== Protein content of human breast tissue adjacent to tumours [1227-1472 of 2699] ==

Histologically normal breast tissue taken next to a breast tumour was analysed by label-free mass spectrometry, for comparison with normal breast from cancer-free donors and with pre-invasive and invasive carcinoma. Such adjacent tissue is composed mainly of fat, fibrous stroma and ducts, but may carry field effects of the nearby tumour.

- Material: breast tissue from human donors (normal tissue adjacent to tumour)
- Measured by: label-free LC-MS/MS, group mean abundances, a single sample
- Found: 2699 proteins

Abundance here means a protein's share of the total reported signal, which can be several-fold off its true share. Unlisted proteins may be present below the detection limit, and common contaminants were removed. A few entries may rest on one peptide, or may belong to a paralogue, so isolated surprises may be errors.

- MYO1D – Unconventional myosin-Id	16 ppm
- CCN5 – CCN family member 5	16 ppm
- SRP72 – Signal recognition particle subunit SRP72	16 ppm
- TSPYL2 – Testis-specific Y-encoded-like protein 2	16 ppm
- PGLYRP2 – N-acetylmuramoyl-L-alanine amidase	16 ppm
- FBLN5 – Fibulin 5	16 ppm
- ECE1 – Endothelin converting enzyme 1	16 ppm
- APCS – Serum amyloid P-component	16 ppm
- MTMR1 – Myotubularin related protein 1	16 ppm
- GFPT1 – Glutamine--fructose-6-phosphate aminotransferase [isomerizing] 1	16 ppm
- UQCRB – Cytochrome b-c1 complex subunit 7	16 ppm
- NID2 – Nidogen-2	16 ppm
- ITGA7 – Integrin alpha-7	16 ppm
- DDAH2 – Putative hydrolase DDAH2	16 ppm
- TOP1 – DNA topoisomerase 1	16 ppm
- RUFY1 – RUN and FYVE domain-containing protein 1	16 ppm
- ETFDH – Electron transfer flavoprotein-ubiquinone oxidoreductase	16 ppm
- TMED4 – Transmembrane emp24 domain-containing protein 4	16 ppm
- SERPINB9 – Serpin B9	16 ppm
- NIT2 – Omega-amidase NIT2	16 ppm
- IST1 – IST1 homolog	16 ppm
- PRRC1 – Protein PRRC1	16 ppm
- RRAS2 – Ras-related protein R-Ras2	16 ppm
- XRN2 – 5'-3' exoribonuclease 2	16 ppm
- FABP3 – Fatty acid-binding protein, heart	16 ppm
- SEC23B – Protein transport protein Sec23B	16 ppm
- SGTA – Small glutamine rich tetratricopeptide repeat co-chaperone alpha	16 ppm
- RIGI – Antiviral innate immune response receptor RIG-I	16 ppm
- DNM2 – Dynamin-2	16 ppm
- FKBP9 – Peptidyl-prolyl cis-trans isomerase FKBP9	16 ppm
- TP53I3 – Quinone oxidoreductase PIG3	16 ppm
- RASA1 – Ras GTPase-activating protein 1	15 ppm
- APEX1 – DNA repair nuclease/redox regulator APEX1	15 ppm
- SEC24C – Protein transport protein Sec24C	15 ppm
- ZFPL1 – Zinc finger protein-like 1	15 ppm
- VAC14 – Protein VAC14 homolog	15 ppm
- LMCD1 – LIM and cysteine-rich domains protein 1	15 ppm
- MRTO4 – mRNA turnover protein 4 homolog	15 ppm
- SLC25A11 – Mitochondrial 2-oxoglutarate/malate carrier protein	15 ppm
- SMARCA2 – SWI/SNF-related matrix-associated actin-dependent regulator of chromatin subfamily A member 2	15 ppm
- COL15A1 – Collagen alpha-1(XV) chain	15 ppm
- ALCAM – CD166 antigen	15 ppm
- EIF2S1 – Eukaryotic translation initiation factor 2 subunit 1	15 ppm
- ACSF2 – Medium-chain acyl-CoA ligase ACSF2, mitochondrial	15 ppm
- UQCRFS1 – Cytochrome b-c1 complex subunit Rieske, mitochondrial	15 ppm
- HSPA4 – Heat shock 70 kDa protein 4	15 ppm
- SSR1 – Translocon-associated protein subunit alpha	15 ppm
- COPE – Coatomer subunit epsilon	15 ppm
- PSPC1 – Paraspeckle component 1	15 ppm
- TXN2 – Thioredoxin, mitochondrial	15 ppm
- H1-5 – Histone H1.5	15 ppm
- RAB5B – Ras-related protein Rab-5B	15 ppm
- DCPS – m7GpppX diphosphatase	15 ppm
- VPS28 – Vacuolar protein sorting-associated protein 28 homolog	15 ppm
- LTF – Lactotransferrin	15 ppm
- RPL22 – Large ribosomal subunit protein eL22	15 ppm
- ASS1 – Argininosuccinate synthase	15 ppm
- MRPS34 – Mitochondrial ribosomal protein S34	15 ppm
- ANP32E – Acidic leucine-rich nuclear phosphoprotein 32 family member E	15 ppm
- GGH – Gamma-glutamyl hydrolase	15 ppm
- TXNDC17 – Thioredoxin domain-containing protein 17	15 ppm
- ATOX1 – Antioxidant 1 copper chaperone	15 ppm
- TRANK1 – Tetratricopeptide repeat and ankyrin repeat containing 1	15 ppm
- RAP1GDS1 – Rap1 GTPase-GDP dissociation stimulator 1	15 ppm
- NOL3 – Nucleolar protein 3	15 ppm
- THY1 – Thy-1 cell surface antigen	15 ppm
- DYNLL2 – Dynein light chain 2, cytoplasmic	15 ppm
- SNU13 – Ribonucloprotein	15 ppm
- UBE2K – Ubiquitin-conjugating enzyme E2 K	15 ppm
- SPG11 – Spatacsin	15 ppm
- CD34 – Hematopoietic progenitor cell antigen CD34	15 ppm
- SNRPD2 – Small nuclear ribonucleoprotein Sm D2	15 ppm
- GAR1 – H/ACA ribonucleoprotein complex subunit 1	15 ppm
- PSMD13 – 26S proteasome non-ATPase regulatory subunit 13	15 ppm
- RAB31 – Ras-related protein Rab-31	14 ppm
- CPSF6 – Cleavage and polyadenylation specificity factor subunit 6	14 ppm
- ADD3 – Gamma-adducin	14 ppm
- STT3A – Dolichyl-diphosphooligosaccharide--protein glycosyltransferase subunit STT3A	14 ppm
- ISOC1 – Isochorismatase domain-containing protein 1	14 ppm
- MPI – Mannose-6-phosphate isomerase	14 ppm
- GALE – UDP-glucose 4-epimerase	14 ppm
- COPS6 – COP9 signalosome complex subunit 6	14 ppm
- RDX – Radixin	14 ppm
- HNRNPL – Heterogeneous nuclear ribonucleoprotein L	14 ppm
- SERPINF2 – Alpha-2-antiplasmin	14 ppm
- MXRA7 – Matrix-remodeling-associated protein 7	14 ppm
- CNOT1 – CCR4-NOT transcription complex subunit 1	14 ppm
- HDGFL2 – Hepatoma-derived growth factor-related protein 2	14 ppm
- LASP1 – LIM and SH3 domain protein 1	14 ppm
- ACP1 – Low molecular weight phosphotyrosine protein phosphatase	14 ppm
- C4A – Complement C4-A	14 ppm
- PCCB – Propionyl-CoA carboxylase subunit beta	14 ppm
- UBE2M – NEDD8-conjugating enzyme Ubc12	14 ppm
- LSM2 – U6 snRNA-associated Sm-like protein LSm2	14 ppm
- CLTA – Clathrin light chain	14 ppm
- GOLT1B – Vesicle transport protein GOT1B	14 ppm
- LAMTOR1 – Ragulator complex protein LAMTOR1	14 ppm
- LRRC47 – Leucine-rich repeat-containing protein 47	14 ppm
- PPIF – Peptidyl-prolyl cis-trans isomerase F, mitochondrial	14 ppm
- RDH5 – Retinol dehydrogenase 5	14 ppm
- ILVBL – 2-hydroxyacyl-CoA lyase 2	14 ppm
- SACM1L – SAC1 like phosphatidylinositide phosphatase	14 ppm
- UTP14A – U3 small nucleolar RNA-associated protein 14 homolog A	14 ppm
- SRM – Spermidine synthase	14 ppm
- ITGB2 – Integrin beta	14 ppm
- SEC13 – Protein SEC13 homolog	14 ppm
- PAFAH1B1 – Platelet-activating factor acetylhydrolase IB subunit alpha	14 ppm
- RPS14 – Small ribosomal subunit protein uS11	14 ppm
- PTGES2 – Prostaglandin E synthase 2	14 ppm
- LPL – Lipoprotein lipase	14 ppm
- UBLCP1 – Ubiquitin-like domain-containing CTD phosphatase 1	14 ppm
- GLS – Glutaminase kidney isoform, mitochondrial	14 ppm
- ALDH18A1 – Delta-1-pyrroline-5-carboxylate synthase	14 ppm
- RAP1A – Ras-related protein Rap-1A	14 ppm
- PI16 – Peptidase inhibitor 16	14 ppm
- AIMP2 – Aminoacyl tRNA synthase complex-interacting multifunctional protein 2	14 ppm
- PDGFRB – Platelet-derived growth factor receptor beta	14 ppm
- BAX – Apoptosis regulator BAX	13 ppm
- MPST – 3-mercaptopyruvate sulfurtransferase	13 ppm
- CFHR1 – Complement factor H-related protein 1	13 ppm
- DARS2 – Aspartate--tRNA ligase, mitochondrial	13 ppm
- EIF2S3 – Eukaryotic translation initiation factor 2 subunit 3	13 ppm
- CASK – Calcium/calmodulin dependent serine protein kinase	13 ppm
- PGM3 – Phosphoacetylglucosamine mutase	13 ppm
- CAPN5 – Calpain 5	13 ppm
- RPL27A – Large ribosomal subunit protein uL15	13 ppm
- GSS – Glutathione synthetase	13 ppm
- AP2A2 – AP-2 complex subunit alpha-2	13 ppm
- HPRT1 – Hypoxanthine-guanine phosphoribosyltransferase	13 ppm
- GNL1 – Guanine nucleotide-binding protein-like 1	13 ppm
- MCCC2 – methylcrotonoyl-CoA carboxylase	13 ppm
- ELOC – Elongin-C	13 ppm
- PRKAR1A – cAMP-dependent protein kinase type I-alpha regulatory subunit	13 ppm
- DCLK1 – Serine/threonine-protein kinase DCLK1	13 ppm
- SUMF2 – Sulfatase modifying factor 2	13 ppm
- TFRC – Transferrin receptor protein 1	13 ppm
- SCRIB – Scribble planar cell polarity protein	13 ppm
- APBA1 – Amyloid-beta A4 precursor protein-binding family A member 1	13 ppm
- ADD1 – Alpha-adducin	13 ppm
- NSDHL – Sterol-4-alpha-carboxylate 3-dehydrogenase, decarboxylating	13 ppm
- IGLV7-46 – Immunoglobulin lambda variable 7-46	13 ppm
- PRDX4 – Peroxiredoxin-4	13 ppm
- ACACB – Acetyl-CoA carboxylase 2	13 ppm
- MAT2A – S-adenosylmethionine synthase isoform type-2	13 ppm
- PMPCA – Peptidase, mitochondrial processing subunit alpha	13 ppm
- CSE1L – Exportin-2	13 ppm
- RAB8A – Ras-related protein Rab-8A	13 ppm
- OPLAH – 5-oxoprolinase	13 ppm
- GSTM1 – Glutathione S-transferase Mu 1	13 ppm
- AP3B1 – AP-3 complex subunit beta-1	13 ppm
- TBCB – Tubulin folding cofactor B	13 ppm
- KPNA4 – Importin subunit alpha-3	13 ppm
- ATP2B4 – Plasma membrane calcium-transporting ATPase 4	13 ppm
- U2AF2 – Splicing factor U2AF 65 kDa subunit	13 ppm
- P4HA2 – Prolyl 4-hydroxylase subunit alpha-2	13 ppm
- PPP1R7 – Protein phosphatase 1 regulatory subunit 7	13 ppm
- GYG2 – Glycogenin-2	13 ppm
- NPC2 – NPC intracellular cholesterol transporter 2	13 ppm
- KIAA1217 – Sickle tail protein homolog	13 ppm
- GPD1L – Glycerol-3-phosphate dehydrogenase 1-like protein	13 ppm
- DNAJC8 – DnaJ homolog subfamily C member 8	13 ppm
- AARS1 – Alanine--tRNA ligase	13 ppm
- LARS1 – Leucine--tRNA ligase, cytoplasmic	13 ppm
- SORBS2 – Sorbin and SH3 domain containing 2	13 ppm
- LSM1 – U6 snRNA-associated Sm-like protein LSm1	13 ppm
- CAB39 – Calcium-binding protein 39	13 ppm
- MAP1S – Microtubule-associated protein 1S	13 ppm
- BAG6 – Large proline-rich protein BAG6	13 ppm
- BZW2 – eIF5-mimic protein 1	13 ppm
- SF1 – Splicing factor 1	13 ppm
- CDIPT – CDP-diacylglycerol--inositol 3-phosphatidyltransferase	12 ppm
- NDUFA12 – NADH dehydrogenase [ubiquinone] 1 alpha subcomplex subunit 12	12 ppm
- TRARG1 – Trafficking regulator of GLUT4 1	12 ppm
- SF3B2 – Splicing factor 3B subunit 2	12 ppm
- RAP2B – Ras-related protein Rap-2b	12 ppm
- LETM1 – Mitochondrial proton/calcium exchanger protein	12 ppm
- PURA – Transcriptional activator protein Pur-alpha	12 ppm
- NOMO1 – Nodal modulator 1	12 ppm
- RPLP1 – Large ribosomal subunit protein P1	12 ppm
- ACOX1 – Peroxisomal acyl-coenzyme A oxidase 1	12 ppm
- KARS1 – Lysine--tRNA ligase	12 ppm
- TMED9 – Transmembrane emp24 domain-containing protein 9	12 ppm
- NOP58 – Nucleolar protein 58	12 ppm
- PSMC6 – Proteasome 26S subunit, ATPase 6	12 ppm
- NIPSNAP1 – Protein NipSnap homolog 1	12 ppm
- NDUFA2 – NADH dehydrogenase [ubiquinone] 1 alpha subcomplex subunit 2	12 ppm
- SNRPD1 – Small nuclear ribonucleoprotein Sm D1	12 ppm
- ASMTL – Probable bifunctional dTTP/UTP pyrophosphatase/methyltransferase protein	12 ppm
- GLYR1 – Cytokine-like nuclear factor N-PAC	12 ppm
- RPS27A – Ubiquitin-ribosomal protein eS31 fusion protein	12 ppm
- SEPTIN8 – Septin-8	12 ppm
- UFL1 – E3 UFM1-protein ligase 1	12 ppm
- DMD – Dystrophin	12 ppm
- CLTB – Clathrin light chain B	12 ppm
- HNRNPDL – Heterogeneous nuclear ribonucleoprotein D-like	12 ppm
- PON2 – Paraoxonase	12 ppm
- TMX3 – Protein disulfide-isomerase TMX3	12 ppm
- IGHV3-9 – Immunoglobulin heavy variable 3-9	12 ppm
- DEFA1 – Neutrophil defensin 1	12 ppm
- ATP6V1E1 – V-type proton ATPase subunit E 1	12 ppm
- TUBB6 – Tubulin beta-6 chain	12 ppm
- SERPINB5 – Serpin B5	12 ppm
- MLEC – Malectin	12 ppm
- ENOPH1 – Enolase-phosphatase E1	12 ppm
- PSMD4 – 26S proteasome non-ATPase regulatory subunit 4	12 ppm
- RPS8 – Small ribosomal subunit protein eS8	12 ppm
- NDUFS7 – NADH dehydrogenase [ubiquinone] iron-sulfur protein 7, mitochondrial	12 ppm
- TIPRL – TIP41-like protein	12 ppm
- APOOL – MICOS complex subunit MIC27	12 ppm
- HDAC2 – Histone deacetylase 2	12 ppm
- OXCT1 – Succinyl-CoA:3-ketoacid coenzyme A transferase 1, mitochondrial	12 ppm
- AFDN – Afadin, adherens junction formation factor	12 ppm
- SNRPC – U1 small nuclear ribonucleoprotein C	12 ppm
- ACTR10 – Actin-related protein 10	12 ppm
- USP9X – Ubiquitin specific peptidase 9 X-linked	12 ppm
- HSPA12A – Heat shock protein family A (Hsp70) member 12A	12 ppm
- KYAT3 – Kynurenine--oxoglutarate transaminase 3	12 ppm
- ARFIP1 – Arfaptin-1	12 ppm
- SH3GL1 – Endophilin-A2	12 ppm
- KDELR2 – ER lumen protein-retaining receptor 2	12 ppm
- RPL28 – 60S ribosomal protein L28	12 ppm
- EPB41L1 – Erythrocyte membrane protein band 4.1 like 1	12 ppm
- NCLN – BOS complex subunit NCLN	12 ppm
- EIF3E – Eukaryotic translation initiation factor 3 subunit E	12 ppm
- GLB1 – Beta-galactosidase	12 ppm
- EIF2B1 – Translation initiation factor eIF2B subunit alpha	12 ppm
- DENR – Density-regulated protein	12 ppm
- HDGF – Hepatoma-derived growth factor	12 ppm
- SCN1A – Sodium channel protein type 1 subunit alpha	12 ppm
- HLA-DRB1 – HLA class II histocompatibility antigen, DRB1 beta chain	12 ppm
- ELOB – Elongin B	11 ppm
- POR – NADPH--cytochrome P450 reductase	11 ppm
- AFG2B – ATPase family gene 2 protein homolog B	11 ppm
- HARS1 – Histidine--tRNA ligase, cytoplasmic	11 ppm
- SPAG9 – C-Jun-amino-terminal kinase-interacting protein 4	11 ppm
- PNPO – Pyridoxine-5'-phosphate oxidase	11 ppm
- STK3 – Serine/threonine-protein kinase 3	11 ppm
- EIF3I – Eukaryotic translation initiation factor 3 subunit I	11 ppm
- MDK – Midkine	11 ppm
- MARF1 – Meiosis regulator and mRNA stability factor 1	11 ppm
- FBLN7 – Fibulin-7	11 ppm
- TMED5 – Transmembrane emp24 domain-containing protein 5	11 ppm
- VPS29 – Vacuolar protein sorting-associated protein 29	11 ppm
- TFAM – Transcription factor A, mitochondrial	11 ppm
- IGHV3-30-3 – Immunoglobulin heavy variable 3-30-3	11 ppm
- AP1M1 – AP-1 complex subunit mu-1	11 ppm